BRAF-inhibitor-adapted versus parental human K029A melanoma cells (1 to 309 of 3709)

K029A melanoma cells were cultured in the BRAF inhibitor PLX4032 (vemurafenib) until they grew despite the drug. They were taken off the drug a week before comparison with the parental line, and both received only vehicle. Resistance to BRAF inhibitors in melanoma often involves a switch from a pigmented, melanocytic state to an undifferentiated, more invasive one.

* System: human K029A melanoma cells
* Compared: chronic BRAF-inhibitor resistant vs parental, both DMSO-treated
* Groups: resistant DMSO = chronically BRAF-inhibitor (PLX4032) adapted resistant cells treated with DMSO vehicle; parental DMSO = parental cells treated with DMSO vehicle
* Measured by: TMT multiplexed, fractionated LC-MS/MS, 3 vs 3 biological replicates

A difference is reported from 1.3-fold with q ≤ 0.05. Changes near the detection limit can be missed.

Of 6609 proteins compared, 1805 were higher and 1904 lower in “resistant DMSO” than in “parental DMSO”.

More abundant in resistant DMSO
* LY6K – Lymphocyte antigen 6K — 13000×
* GTSF1 – Family with sequence similarity 112, member B, isoform CRA_b — 49×
* HLA-DRB1 – HLA class II histocompatibility antigen, DRB1 beta chain — 45×
* SSX2 – Protein SSX2 — 43×
* CCDC9B – Coiled-coil domain-containing protein 9B — 39×
* VCX3B – Variable charge X-linked protein 3B — 38×
* GPRC5A – Retinoic acid-induced protein 3 — 35×
* DCP1B – mRNA-decapping enzyme 1B — 35×
* VAMP5 – Vesicle-associated membrane protein 5 — 34×
* HLA-DQA1 – HLA class II histocompatibility antigen, DQ alpha 1 chain — 33×
* RUNX1 – Runt-related transcription factor 1 — 30×
* SPANXB1 – Sperm protein associated with the nucleus on the X chromosome B1 — 30×
* PDE1C – Dual specificity calcium/calmodulin-dependent 3',5'-cyclic nucleotide phosphodiesterase 1C — 28×
* YAP1 – Transcriptional coactivator YAP1 — 28×
* HMGA2 – High mobility group protein HMGI-C — 26×
* TGM2 – Protein-glutamine gamma-glutamyltransferase 2 — 26×
* ELMO1 – Engulfment and cell motility protein 1 — 25×
* MAGEA4 – Melanoma-associated antigen 4 — 24×
* CPA4 – Carboxypeptidase A4 — 23×
* FOSL1 – Fos-related antigen 1 — 22×
* WNK4 – Serine/threonine-protein kinase WNK4 — 22×
* ANXA1 – Annexin A1 — 22×
* GAP43 – Neuromodulin — 20×
* LMCD1 – LIM and cysteine-rich domains protein 1 — 19×
* CD74 – HLA class II histocompatibility antigen gamma chain — 19×
* CRIM1 – Cysteine-rich motor neuron 1 protein — 19×
* LIN28B – Protein lin-28 homolog B — 18×
* SPANXA1 – Sperm protein associated with the nucleus on the X chromosome A — 18×
* FSCN1 – Fascin — 18×
* ITGB8 – Integrin beta-8 — 18×
* EBF3 – Transcription factor COE3 — 18×
* RPP25 – Ribonuclease P protein subunit p25 — 18×
* ITGB4 – Integrin beta-4 — 17×
* SORBS2 – Sorbin and SH3 domain-containing protein 2 — 16×
* RTL1 – Retrotransposon-like protein 1 — 16×
* SUSD2 – Sushi domain-containing protein 2 — 16×
* NES – Nestin — 16×
* DKK1 – Dickkopf-related protein 1 — 16×
* AXL – Tyrosine-protein kinase receptor UFO — 16×
* PODXL – Podocalyxin — 16×
* EPS8L2 – Epidermal growth factor receptor kinase substrate 8-like protein 2 — 15×
* NHS – Actin remodeling regulator NHS — 15×
* SLC26A2 – Sulfate transporter — 15×
* HLA-DPA1 – HLA class II histocompatibility antigen, DP alpha 1 chain — 15×
* MCAM – Cell surface glycoprotein MUC18 — 15×
* HKDC1 – Hexokinase HKDC1 — 15×
* AFAP1 – Actin filament-associated protein 1 — 15×
* CDH13 – Cadherin-13 — 15×
* ARHGDIB – Rho GDP-dissociation inhibitor 2 — 15×
* SHROOM1 – Protein Shroom1 — 15×
* NRP1 – Neuropilin-1 — 14×
* S100A16 – Protein S100-A16 — 14×
* ALDH1A3 – Retinaldehyde dehydrogenase 3 — 14×
* GDA – Guanine deaminase — 14×
* ERRFI1 – ERBB receptor feedback inhibitor 1 — 14×
* NT5E – 5'-nucleotidase — 14×
* THBS1 – Thrombospondin-1 — 13×
* SERPINH1 – Serpin H1 — 13×
* KYNU – Kynureninase — 13×
* PLAUR – Urokinase plasminogen activator surface receptor — 13×
* NNMT – Nicotinamide N-methyltransferase — 13×
* IL18 – Interleukin-18 — 13×
* CRIP2 – Cysteine-rich protein 2 — 13×
* FST – Follistatin — 13×
* TRIM47 – E3 ubiquitin-protein ligase TRIM47 — 13×
* LYPD3 – Ly6/PLAUR domain-containing protein 3 — 12×
* NAA11 – N-alpha-acetyltransferase 11 — 12×
* PNMA8A – Paraneoplastic antigen-like protein 8A — 12×
* MYOF – Myoferlin — 12×
* CYB561 – Cytochrome b561 — 12×
* H1-0 – Histone H1.0 — 12×
* DNAJC6 – Auxilin — 12×
* CCN1 – CCN family member 1 — 12×
* PLIN2 – Perilipin-2 — 12×
* DNM1 – Dynamin-1 — 12×
* ALDH2 – Aldehyde dehydrogenase, mitochondrial — 12×
* COL12A1 – Collagen alpha-1(XII) chain — 11×
* LOXL3 – Lysyl oxidase homolog 3 — 11×
* ITGB3 – Integrin beta-3 — 11×
* CYB5R2 – NADH-cytochrome b5 reductase 2 — 11×
* SEMA3A – Semaphorin-3A — 11×
* CRYBG1 – Beta/gamma crystallin domain-containing protein 1 — 11×
* TRIP6 – Thyroid receptor-interacting protein 6 — 11×
* ITGA3 – Integrin alpha-3 — 11×
* NIBAN1 – Protein Niban 1 — 11×
* HPDL – 4-hydroxyphenylpyruvate dioxygenase-like protein — 10×
* GLIPR1 – Glioma pathogenesis-related protein 1 — 10×
* DCBLD2 – Discoidin, CUB and LCCL domain-containing protein 2 — 10×
* LOXL2 – Lysyl oxidase homolog 2 — 10×
* ANPEP – Aminopeptidase N — 10×
* CT45A10 – Cancer/testis antigen family 45 member A10 — 10×
* IL13RA2 – Interleukin-13 receptor subunit alpha-2 — 9.9×
* PLIN4 – Perilipin-4 — 9.8×
* MT2A – Metallothionein-2 — 9.8×
* CDH2 – Cadherin-2 — 9.8×
* DPYD – Dihydropyrimidine dehydrogenase [NADP(+)] — 9.8×
* APP – Amyloid-beta precursor protein — 9.7×
* H0Y626 – RING-type E3 ubiquitin transferase — 9.7×
* ANO1 – Anoctamin-1 — 9.6×
* AK4 – Adenylate kinase 4, mitochondrial — 9.6×
* TJP1 – Tight junction protein 1 (Zona occludens 1), isoform CRA_a — 9.6×
* GLI2 – Zinc finger protein GLI2 — 9.6×
* PDE2A – cGMP-dependent 3',5'-cyclic phosphodiesterase — 9.6×
* TCAF2 – TRPM8 channel-associated factor 2 — 9.6×
* PCDH1 – Protocadherin-1 — 9.5×
* TNFRSF10A – Tumor necrosis factor receptor superfamily member 10A — 9.4×
* NGFR – Tumor necrosis factor receptor superfamily member 16 — 9.4×
* AHR – Aryl hydrocarbon receptor — 9.3×
* FLRT3 – Leucine-rich repeat transmembrane protein FLRT3 — 9.3×
* GDPD3 – Lysophospholipase D GDPD3 — 9.3×
* CRACR2A – EF-hand calcium-binding domain-containing protein 4B — 9.3×
* BCAR3 – Breast cancer anti-estrogen resistance protein 3 — 9×
* NHERF2 – Na(+)/H(+) exchange regulatory cofactor NHE-RF2 — 8.9×
* BCAT1 – Branched-chain-amino-acid aminotransferase, cytosolic — 8.8×
* SEMA3B – Semaphorin-3B — 8.8×
* S100A4 – Protein S100-A4 — 8.8×
* ALPP – Alkaline phosphatase, placental type — 8.7×
* LIMCH1 – LIM and calponin homology domains-containing protein 1 — 8.7×
* SERPINB1 – Leukocyte elastase inhibitor — 8.7×
* CDK6 – Cyclin-dependent kinase 6 — 8.6×
* CADM4 – Cell adhesion molecule 4 — 8.4×
* SLC2A1 – Solute carrier family 2, facilitated glucose transporter member 1 — 8.4×
* CAV1 – Caveolin-1 — 8.3×
* HLA-DQB1 – HLA class II histocompatibility antigen, DQ beta 1 chain — 8.2×
* CDKN1C – Cyclin-dependent kinase inhibitor 1C — 8.2×
* FLNB – Filamin-B — 8.1×
* S100A3 – Protein S100-A3 — 8.1×
* PCDHGB2 – Protocadherin gamma-B2 — 8×
* ARAP3 – Arf-GAP with Rho-GAP domain, ANK repeat and PH domain-containing protein 3 — 8×
* EHD3 – EH domain-containing protein 3 — 8×
* APOBEC3G – DNA dC->dU-editing enzyme APOBEC-3G — 8×
* DCUN1D5 – DCN1-like protein 5 — 7.9×
* CAVIN3 – Caveolae-associated protein 3 — 7.8×
* FERMT1 – Fermitin family homolog 1 — 7.8×
* LTBP3 – Latent-transforming growth factor beta-binding protein 3 — 7.8×
* XAGE1A – X antigen family member 1 — 7.8×
* GRAMD1B – GRAM domain-containing protein 1B — 7.6×
* MGLL – Monoglyceride lipase — 7.5×
* ATP1B1 – Sodium/potassium-transporting ATPase subunit beta-1 — 7.5×
* B4GALNT1 – Beta-1,4 N-acetylgalactosaminyltransferase 1 — 7.4×
* KIAA1217 – Sickle tail protein homolog — 7.4×
* SLITRK6 – SLIT and NTRK-like protein 6 — 7.4×
* SYTL5 – Synaptotagmin-like protein 5 — 7.3×
* TAGLN3 – Transgelin-3 — 7.3×
* CORO2B – Coronin-2B — 7.3×
* SAGE1 – Sarcoma antigen 1 — 7.2×
* KRT8 – Keratin, type II cytoskeletal 8 — 7.2×
* MMP2 – 72 kDa type IV collagenase — 7.1×
* APOBEC3F – DNA dC->dU-editing enzyme APOBEC-3F — 7.1×
* IGFBP6 – Insulin-like growth factor-binding protein 6 — 7.1×
* H1-1 – Histone H1.1 — 7.1×
* MMP16 – Matrix metalloproteinase-16 — 7.1×
* L1RE1 – LINE-1 retrotransposable element ORF1 protein — 7.1×
* MRC2 – C-type mannose receptor 2 — 7×
* CAPS – Calcyphosin — 7×

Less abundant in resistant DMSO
* GALM – Galactose mutarotase — 210×
* HINT3 – Adenosine 5'-monophosphoramidase HINT3 — 85×
* GYG2 – Glycogenin-2 — 75×
* MLANA – Melanoma antigen recognized by T-cells 1 — 64×
* GPM6B – Neuronal membrane glycoprotein M6-b — 63×
* TUBB4A – Tubulin beta-4A chain — 62×
* SLC45A2 – Membrane-associated transporter protein — 53×
* ZNF114 – Zinc finger protein 114 — 51×
* FN3K – Fructosamine-3-kinase — 50×
* TTYH2 – Protein tweety homolog 2 — 45×
* GMPR – GMP reductase 1 — 44×
* TYRP1 – 5,6-dihydroxyindole-2-carboxylic acid oxidase — 43×
* TMEM163 – Transmembrane protein 163 — 42×
* OCA2 – P protein — 37×
* C11orf96 – Uncharacterized protein C11orf96 — 36×
* IRF4 – Interferon regulatory factor 4 — 35×
* CPVL – Probable serine carboxypeptidase CPVL — 35×
* CKMT1A – Creatine kinase U-type, mitochondrial — 32×
* NSG1 – Neuronal vesicle trafficking-associated protein 1 — 32×
* CYGB – Cytoglobin — 32×
* EPB41L3 – Band 4.1-like protein 3 — 31×
* PUDP – Pseudouridine-5'-phosphatase — 30×
* MBP – Myelin basic protein — 29×
* SLC16A6 – Monocarboxylate transporter 7 — 29×
* DCT – L-dopachrome tautomerase — 28×
* TPPP – Tubulin polymerization-promoting protein — 28×
* GDF15 – Growth/differentiation factor 15 — 27×
* RAB27A – Ras-related protein Rab-27A — 27×
* HOOK1 – Protein Hook homolog 1 — 27×
* DCLK1 – Serine/threonine-protein kinase DCLK1 — 26×
* PMEL – Melanocyte protein PMEL — 26×
* KIT – Mast/stem cell growth factor receptor Kit — 25×
* PGAP6 – Post-GPI attachment to proteins factor 6 — 23×
* NAV2 – Neuron navigator 2 — 23×
* QPRT – Nicotinate-nucleotide pyrophosphorylase [carboxylating] — 22×
* NME4 – Nucleoside diphosphate kinase — 21×
* MAP7D2 – MAP7 domain-containing protein 2 — 20×
* MYO1D – Unconventional myosin-Id — 19×
* PPFIBP2 – Liprin-beta-2 — 19×
* SIRPA – Tyrosine-protein phosphatase non-receptor type substrate 1 — 19×
* TSPAN10 – Tetraspanin — 19×
* CTSH – Pro-cathepsin H — 18×
* PRUNE2 – Protein prune homolog 2 — 18×
* ZNF703 – Zinc finger protein 703 — 18×
* LXN – Latexin — 18×
* NR4A3 – Nuclear receptor subfamily 4 group A member 3 — 18×
* CDH1 – Cadherin-1 — 17×
* MLPH – Melanophilin — 17×
* NXN – Nucleoredoxin — 17×
* CELF2 – CUGBP Elav-like family member 2 — 17×
* PLXNC1 – Plexin-C1 — 17×
* RENBP – N-acylglucosamine 2-epimerase — 16×
* ASAH1 – Acid ceramidase — 16×
* CHN2 – Beta-chimaerin — 16×
* CYP27A1 – Sterol 26-hydroxylase, mitochondrial — 16×
* MICAL2 – [F-actin]-monooxygenase MICAL2 — 16×
* CEACAM1 – Cell adhesion molecule CEACAM1 — 15×
* TYR – Tyrosinase — 15×
* LRBA – Lipopolysaccharide-responsive and beige-like anchor protein — 15×
* SQOR – Sulfide:quinone oxidoreductase, mitochondrial — 15×
* ERAP2 – Endoplasmic reticulum aminopeptidase 2 — 15×
* ENTPD1 – Ectonucleoside triphosphate diphosphohydrolase 1 — 15×
* C4BPA – C4b-binding protein alpha chain — 15×
* LGALS3 – Galectin-3 — 14×
* PGM5 – Phosphoglucomutase-like protein 5 — 14×
* SEMA6A – Semaphorin-6A — 14×
* CTSB – Cathepsin B — 14×
* MREG – Melanoregulin — 14×
* TBC1D16 – TBC1 domain family member 16 — 14×
* DPP4 – Dipeptidyl peptidase 4 — 14×
* CASP1 – Caspase-1 — 14×
* SLC24A5 – Sodium/potassium/calcium exchanger 5 — 14×
* GPR143 – G-protein coupled receptor 143 — 13×
* METTL9 – Protein-L-histidine N-pros-methyltransferase — 13×
* ITPKB – Inositol-trisphosphate 3-kinase B — 13×
* CD99 – CD99 antigen — 13×
* SLC27A3 – Long-chain fatty acid transport protein 3 — 12×
* WNK2 – Serine/threonine-protein kinase WNK2 — 12×
* PYCARD – Apoptosis-associated speck-like protein containing a CARD — 12×
* ACADS – Short-chain specific acyl-CoA dehydrogenase, mitochondrial — 12×
* SYK – Tyrosine-protein kinase SYK — 12×
* RAB32 – Ras-related protein Rab-32 — 12×
* DSTYK – Dual serine/threonine and tyrosine protein kinase — 12×
* HMGN5 – High mobility group nucleosome-binding domain-containing protein 5 — 12×
* NLRP2 – NACHT, LRR and PYD domains-containing protein 2 — 11×
* HDHD3 – Haloacid dehalogenase-like hydrolase domain-containing protein 3 — 11×
* RAB38 – Ras-related protein Rab-38 — 11×
* KCNAB2 – Voltage-gated potassium channel subunit beta-2 — 11×
* GPR161 – G-protein coupled receptor 161 — 11×
* GRB10 – Growth factor receptor-bound protein 10 — 11×
* SERPINF1 – Pigment epithelium-derived factor — 11×
* CTNNB1 – Catenin beta-1 — 10×
* MTUS1 – Microtubule-associated tumor suppressor 1 — 10×
* LAMA1 – Laminin subunit alpha-1 — 10×
* CAPG – Macrophage-capping protein — 10×
* GREB1 – Protein GREB1 — 10×
* LZTS1 – Leucine zipper putative tumor suppressor 1 — 10×
* STXBP1 – Syntaxin-binding protein 1 — 9.9×
* GRAMD4 – GRAM domain-containing protein 4 — 9.8×
* ABHD2 – Monoacylglycerol lipase ABHD2 — 9.8×
* FMN1 – Formin-1 — 9.7×
* ABCD1 – ATP-binding cassette sub-family D member 1 — 9.6×
* PPM1H – Protein phosphatase 1H — 9.5×
* STXBP2 – Syntaxin-binding protein 2 — 9.4×
* ACSL1 – Long-chain-fatty-acid--CoA ligase 1 — 9.3×
* MITF – Microphthalmia-associated transcription factor — 9.2×
* TFAP2A – Transcription factor AP-2 alpha (Activating enhancer binding protein 2 alpha), isoform CRA_c — 9.2×
* CDH3 – Cadherin-3 — 9.1×
* GPNMB – Transmembrane glycoprotein NMB — 8.8×
* PAG1 – Phosphoprotein associated with glycosphingolipid-enriched microdomains 1 — 8.7×
* HMOX1 – Heme oxygenase 1 — 8.7×
* TRAK2 – Trafficking kinesin-binding protein 2 — 8.5×
* AMDHD2 – N-acetylglucosamine-6-phosphate deacetylase — 8.4×
* MYO5A – Unconventional myosin-Va — 8.4×
* GYPC – Glycophorin-C — 8.4×
* FAM83H – Protein FAM83H — 8.3×
* MARCKS – Myristoylated alanine-rich C-kinase substrate — 8.1×
* RAP1GAP – Rap1 GTPase-activating protein 1 — 8.1×
* IVNS1ABP – Influenza virus NS1A-binding protein — 8×
* EPHA4 – Ephrin type-A receptor 4 — 8×
* TESK2 – Dual specificity testis-specific protein kinase 2 — 7.9×
* HSPA12A – Heat shock 70 kDa protein 12A — 7.8×
* CLYBL – Citramalyl-CoA lyase, mitochondrial — 7.7×
* CTSD – Cathepsin D — 7.6×
* FAHD2B – Oxaloacetate tautomerase FAHD2B, mitochondrial — 7.6×
* NCK2 – Cytoplasmic protein NCK2 — 7.6×
* MSI1 – RNA-binding protein Musashi homolog 1 — 7.6×
* LCP1 – Plastin-2 — 7.4×
* PGAP4 – GPI-N-acetylgalactosamine transferase PGAP4 — 7.4×
* PIP4K2A – Phosphatidylinositol 5-phosphate 4-kinase type-2 alpha — 7.3×
* SHTN1 – Shootin-1 — 7.3×
* UBL3 – Ubiquitin-like protein 3 — 7.3×
* HERC5 – E3 ISG15--protein ligase HERC5 — 7.3×
* MME – Neprilysin — 7.2×
* SS18L1 – Calcium-responsive transactivator — 7.1×
* WDFY1 – WD repeat and FYVE domain-containing protein 1 — 7.1×
* APOE – Apolipoprotein E — 6.9×
* EPHX1 – Epoxide hydrolase 1 — 6.9×
* TMEM164 – Transmembrane protein 164 — 6.9×
* MICAL1 – [F-actin]-monooxygenase MICAL1 — 6.8×
* UAP1L1 – UDP-N-acetylhexosamine pyrophosphorylase-like protein 1 — 6.8×
* RHBDD3 – Rhomboid domain-containing protein 3 — 6.8×
* MSANTD3 – Myb/SANT-like DNA-binding domain-containing protein 3 — 6.7×
* GNPTAB – N-acetylglucosamine-1-phosphotransferase subunits alpha/beta — 6.6×
* LYST – Lysosomal-trafficking regulator — 6.6×
* PIP4P2 – Type 2 phosphatidylinositol 4,5-bisphosphate 4-phosphatase — 6.6×
* EDNRB – Endothelin receptor type B — 6.6×
* ST6GALNAC3 – Alpha-N-acetylgalactosaminide alpha-2,6-sialyltransferase 3 — 6.5×
* PRXL2A – Peroxiredoxin-like 2A — 6.5×
* SYTL2 – Synaptotagmin-like protein 2 — 6.5×
* GK – Glycerol kinase — 6.4×
* GM2A – Ganglioside GM2 activator — 6.4×
* CD40 – Tumor necrosis factor receptor superfamily member 5 — 6.4×
* DEF6 – Differentially expressed in FDCP 6 homolog — 6.4×

Pigmentation and melanocyte-lineage proteins (MLANA, TYRP1, DCT, OCA2, SLC45A2, IRF4) and the melanosome-trafficking GTPase RAB27A drop sharply. Proteins of the undifferentiated state (YAP1, FOSL1, TGM2, ANXA1, HMGA2), MHC proteins and cancer-testis antigens (SSX2, MAGEA4, SPANX family) rise. Fold changes in the hundreds or thousands belong to proteins barely detected on one side and are imprecise in size, not in direction.